# I79_000857, procollagen-proline 3-dioxygenase in Cricetulus griseus

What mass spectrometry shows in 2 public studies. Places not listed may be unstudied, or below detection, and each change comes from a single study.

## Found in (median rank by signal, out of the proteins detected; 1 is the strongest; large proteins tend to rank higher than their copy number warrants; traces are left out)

- CHO-K1GS cells — rank 880 of 4700 (1 study)
- CHO-K1 cells — rank 1800 of 3000 (1 study)

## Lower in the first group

- non-antibody-producing CHO-K1GS cells grown in shake-flask culture; stationary phase (168 h) vs exponential growth phase (96 h): 3.2x (n=4)